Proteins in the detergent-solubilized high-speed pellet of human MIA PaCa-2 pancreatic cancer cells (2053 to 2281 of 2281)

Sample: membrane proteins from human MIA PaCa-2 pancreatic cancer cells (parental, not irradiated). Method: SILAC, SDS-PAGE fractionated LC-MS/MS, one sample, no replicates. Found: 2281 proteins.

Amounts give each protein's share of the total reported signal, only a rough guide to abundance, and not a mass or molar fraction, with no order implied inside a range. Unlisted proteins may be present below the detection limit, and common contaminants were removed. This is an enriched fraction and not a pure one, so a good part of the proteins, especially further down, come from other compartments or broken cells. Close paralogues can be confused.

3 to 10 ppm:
ABCD3: usual location: peroxisome; ABI1: usual location: cytoplasm and nucleus; ACAT2: usual location: cytoplasm and cytosol; ACP1: usual location: cytoplasm; ACP2: usual location: lysosome; ADI1: usual location: cytoplasm and nucleus; AK3: usual location: mitochondrion; AP3D1: usual location: cytoplasm and Golgi; APOOL: usual location: mitochondrion; APRT: usual location: cytoplasm; ARFGAP1: usual location: cytoplasm and Golgi; ARHGDIA: usual location: cytoplasm; ARL1: usual location: Golgi and membrane; BCAP29: usual location: endoplasmic reticulum; C12orf57: usual location: cytoplasm; CCDC59: usual location: nucleus; CCZ1/CCZ1B: usual location: lysosome; CDC26: usual location: nucleus; CETN2: usual location: cytoplasm and cytoskeleton; CFL2: usual location: nucleus and cytoplasm; CHLSN: usual location: secreted; CHMP1A: usual location: cytoplasm and endosome membrane; CHORDC1; CHRAC1: usual location: nucleus; CMAS: usual location: nucleus; CNPY2: usual location: endoplasmic reticulum; COMMD4: usual location: cytoplasm and nucleus.
COMMD9: usual location: nucleus and cytoplasmic vesicle; COQ8A: usual location: mitochondrion; COX20: usual location: mitochondrion; CRK: usual location: cytoplasm and cell membrane; CUL2: usual location: nucleus; DNAJB12: usual location: endoplasmic reticulum and nucleus; DNAJC25: usual location: membrane; DNAJC5: usual location: cytoplasm and cytosol; DNTTIP1: usual location: nucleus; DTYMK; ECHDC1: usual location: cytoplasm and cytosol; ECI1: usual location: mitochondrion; EIF1AD: usual location: nucleus; EIF2A; EIF4E2: usual location: cytoplasm and p-body; EMC7: usual location: endoplasmic reticulum; FDXR: usual location: mitochondrion; FHL2: usual location: cytoplasm and nucleus; GABARAPL2/GABARAPL1/GABARAP: usual location: cytoplasmic vesicle and autophagosome; GINS3: usual location: nucleus and chromosome; GMFB/GMFG; GNG7: usual location: cell membrane; GNPDA1: usual location: cytoplasm; GOLGA7: usual location: Golgi; GORASP2: usual location: Golgi and endoplasmic reticulum; HACD2: usual location: endoplasmic reticulum; HADH: usual location: mitochondrion.
HECTD3: usual location: cytoplasm and perinuclear region; HINT3: usual location: cytoplasm and nucleus; HMCES: usual location: chromosome; INIP: usual location: nucleus; ITGA6: usual location: cell membrane; JAGN1: usual location: endoplasmic reticulum; KCTD5: usual location: cytoplasm and cytosol; KIF20A: usual location: Golgi and cytoplasm; LARP4B: usual location: cytoplasm and cytosol; LASP1: usual location: cytoplasm and cell cortex; LMAN2L: usual location: endoplasmic reticulum and Golgi; LRRC57: usual location: membrane; MACF1: usual location: cytoplasm and cytoskeleton; MED22: usual location: nucleus; MED4: usual location: nucleus; MFN1: usual location: mitochondrion and cytoplasm; MGST1: usual location: endoplasmic reticulum and mitochondrion; MIS12: usual location: chromosome and centromere; MPV17: usual location: mitochondrion; MRPL21: usual location: mitochondrion; MRPS21: usual location: mitochondrion; MTCH1: usual location: mitochondrion; MTERF4: usual location: mitochondrion; NAA38: usual location: cytoplasm and nucleus; NARS2: usual location: mitochondrion; NAXE: usual location: mitochondrion and secreted; NDUFA6: usual location: mitochondrion.
NDUFA7: usual location: mitochondrion; NDUFAF1: usual location: mitochondrion; NDUFB8: usual location: mitochondrion; NELFB: usual location: nucleus; NIF3L1: usual location: cytoplasm and nucleus; NME4: usual location: mitochondrion; NOSIP: usual location: cytoplasm and nucleus; NRM: usual location: nucleus; NUP188: usual location: nucleus and nuclear pore complex; OARD1: usual location: nucleus and nucleoplasm; ORMDL1/ORMDL2/ORMDL3: usual location: endoplasmic reticulum; OTUB1: usual location: cytoplasm; OXSR1: usual location: cytoplasm; PDP1: usual location: mitochondrion; PEBP1: usual location: cytoplasm; POLR1D: usual location: nucleus and nucleolus; POP7: usual location: nucleus and nucleolus; PPIL3; PSEN1/PSEN2: usual location: endoplasmic reticulum and Golgi; PSMB8: usual location: cytoplasm and nucleus; PSMB9: usual location: cytoplasm and nucleus; PTMS; PTPMT1: usual location: mitochondrion; PUM2/PUM1: usual location: cytoplasm and cytoplasmic granule; RAB31/RAB22A: usual location: Golgi and early endosome; RAB32: usual location: mitochondrion and cytoplasmic vesicle; RAB35: usual location: cell membrane and membrane.
RAB4A: usual location: membrane and cytoplasm; RAB5B: usual location: cell membrane and early endosome membrane; RAD23B: usual location: nucleus and cytoplasm; RAP1A: usual location: cell membrane and cytoplasm; RFC1: usual location: nucleus; RHOT1: usual location: mitochondrion; RIDA: usual location: cytoplasm and nucleus; RNF181; RPL22L1; RPP25L: usual location: nucleus; RPP30: usual location: nucleus and nucleolus; SAE1: usual location: nucleus; SEC16A: usual location: endoplasmic reticulum and Golgi; SEC23B: usual location: cytoplasmic vesicle and copii-coated vesicle membrane; SEPTIN10: usual location: cytoplasm and cytoskeleton; SFT2D3: usual location: membrane; SGSH: usual location: lysosome; SIN3A: usual location: nucleus and nucleolus; SLC25A15: usual location: mitochondrion; SLX9: usual location: nucleus and nucleolus; SNAPIN: usual location: membrane and cytoplasm; SNF8: usual location: cytoplasm and endosome membrane; SOD2: usual location: mitochondrion; SPAG5: usual location: cytoplasm and cytoskeleton; SPIN1/SPIN3: usual location: nucleus and nucleolus; SPTBN4: usual location: cytoplasm and cytoskeleton; STX7: usual location: early endosome membrane.
TAX1BP3: usual location: cytoplasm and nucleus; TBCD: usual location: cell junction and tight junction; TEX264: usual location: endoplasmic reticulum and cytoplasmic vesicle; TIMM10: usual location: mitochondrion; TPD52L1; TPM2: usual location: cytoplasm and cytoskeleton; TRAPPC1: usual location: Golgi and endoplasmic reticulum; TXNL4A: usual location: nucleus; TYMS: usual location: nucleus and cytoplasm; UBA6; UBE2H; UBE2L3/UBE2L5: usual location: nucleus and cytoplasm; UBTD2/UBTD1: usual location: cytoplasm; UBXN4: usual location: endoplasmic reticulum and nucleus; UFM1: usual location: nucleus and cytoplasm; ULBP3/ULBP1: usual location: cell membrane; UQCC1: usual location: mitochondrion and cytoplasmic vesicle; USP5: usual location: cytoplasm and stress granule; UTP25: usual location: nucleus and nucleolus; UXT: usual location: cytoplasm and nucleus; VAMP5: usual location: cell membrane and endomembrane system; VMA22: usual location: endosome and lysosome; VPS25: usual location: cytoplasm and endosome membrane; VPS4A/VPS4B/FIGNL1: usual location: late endosome membrane and midbody; XPOT: usual location: nucleus and cytoplasm; ZC3HAV1: usual location: cytoplasm and nucleus.

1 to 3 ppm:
ABHD17B: usual location: cell membrane and recycling endosome membrane; ACADS: usual location: mitochondrion; AK6: usual location: cytoplasm and nucleus; AP1S1: usual location: Golgi and cytoplasmic vesicle membrane; ATPAF2: usual location: mitochondrion; ATXN2L: usual location: membrane and cytoplasm; CALB2: usual location: synapse and cell projection; CAST; CAV1: usual location: Golgi and cell membrane; CCNH: usual location: nucleus; CD81: usual location: cell membrane and basolateral cell membrane; CDCA8: usual location: nucleus and nucleolus; CENPA: usual location: nucleus and chromosome; CHCHD2/CHCHD2P9: usual location: nucleus and mitochondrion; CIAO2A: usual location: cytoplasm; CNEP1R1: usual location: nucleus and cytoplasm; CPSF4: usual location: nucleus; CYSTM1: usual location: membrane; DCAKD; DDAH2: usual location: cytoplasm and mitochondrion; FAM32A: usual location: nucleus; FSCN1: usual location: cytoplasm and cytosol; GATC: usual location: mitochondrion.
GGCX: usual location: endoplasmic reticulum; GINS2: usual location: nucleus and chromosome; GNA12: usual location: cell membrane and lateral cell membrane; GPAT3: usual location: endoplasmic reticulum; GTF2F1: usual location: nucleus; HMGN3: usual location: nucleus; KIF22: usual location: nucleus and cytoplasm; MACROD1: usual location: nucleus; MED20: usual location: nucleus; MED31: usual location: nucleus; MFF: usual location: mitochondrion and peroxisome; MMAB: usual location: mitochondrion; MYDGF: usual location: secreted and endoplasmic reticulum; MYO1B; NDUFV3: usual location: mitochondrion; NT5DC3; NUDT1: usual location: cytoplasm and cytosol; PEA15: usual location: cytoplasm; PLAU: usual location: secreted; PLPBP; POLR2G: usual location: nucleus; PPP3R1: usual location: cytoplasm and cytosol; PSMG3.
RSL24D1: usual location: nucleus and nucleolus; SELENOT: usual location: endoplasmic reticulum; SLC25A20: usual location: mitochondrion; SPG21: usual location: cytoplasm and cytosol; SURF1: usual location: mitochondrion; TCEAL4: usual location: nucleus; UCK2; UXS1: usual location: Golgi; VAMP8: usual location: lysosome and early endosome membrane; VTI1A: usual location: cytoplasmic vesicle and Golgi; XPNPEP1: usual location: cytoplasm and cytosol; YPEL5: usual location: nucleus and cytoplasm.

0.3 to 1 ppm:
BLOC1S1: usual location: mitochondrion and cytoplasm; CLDND1: usual location: cell junction and tight junction; CLIC4: usual location: cytoplasm and cytoskeleton; CPNE8; DNAJC15: usual location: mitochondrion; LIMA1: usual location: cytoplasm and cell junction; MTRES1: usual location: mitochondrion; PLGRKT: usual location: cell membrane; RNASEH2C: usual location: nucleus.

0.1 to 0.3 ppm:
STAM: usual location: cytoplasm and early endosome membrane.